# SAOUHSC_01199 3-oxoacyl-[acyl-carrier-protein] reductase, Staphylococcus aureus [Q2FZ53]

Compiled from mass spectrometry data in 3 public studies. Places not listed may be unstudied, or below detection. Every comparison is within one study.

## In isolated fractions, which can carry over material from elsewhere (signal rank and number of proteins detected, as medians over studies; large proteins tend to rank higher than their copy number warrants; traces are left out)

* cultured cells, cell surface; #41 of 750 (1 study)
* cultured cells, culture medium; #120 of 590 (1 study)

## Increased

* monensin-resistant mutant 2 vs susceptible parent strain — Staphylococcus aureus USA300 JE2 strains grown in Mueller-Hinton broth — 1.5× (n=2)
* monensin-resistant mutant 3 vs susceptible parent strain — Staphylococcus aureus USA300 JE2 strains grown in Mueller-Hinton broth — 1.4× (n=2)
* monensin-resistant mutant 4 vs susceptible parent strain — Staphylococcus aureus USA300 JE2 strains grown in Mueller-Hinton broth — 1.7× (n=2)

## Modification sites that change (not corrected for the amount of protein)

* T2 phosphorylation (Q2FZ53): stp deletion vs wild type — Staphylococcus aureus cultures exposed to acidic DMEM — 2.1× lower (n=4)
* T2 phosphorylation (Q2FZ53): pknB deletion vs wild type — Staphylococcus aureus cultures exposed to acidic DMEM — 3.1× lower (n=4)